## aspartyl protease ASP1 (TGGT1_201840) in Toxoplasma gondii

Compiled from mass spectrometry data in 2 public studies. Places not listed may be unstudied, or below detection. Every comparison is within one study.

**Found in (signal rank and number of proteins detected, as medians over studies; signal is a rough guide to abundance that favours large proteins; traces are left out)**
* tachyzoites | #880 of 5300 (1 study)

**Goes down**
* RNA-binding-deficient TgPRO mutant vs wild-type TgPRO, both at ambient 21% oxygen — Toxoplasma gondii tachyzoites (RH dKU80 background) complemented with TgPRO, grown in human fibroblasts and isolated — 3.9x (n=3)
* RNA-binding-deficient TgPRO mutant vs wild-type TgPRO, both at reduced 1% oxygen — Toxoplasma gondii tachyzoites (RH dKU80 background) complemented with TgPRO, grown in human fibroblasts and isolated — 3.4x (n=3)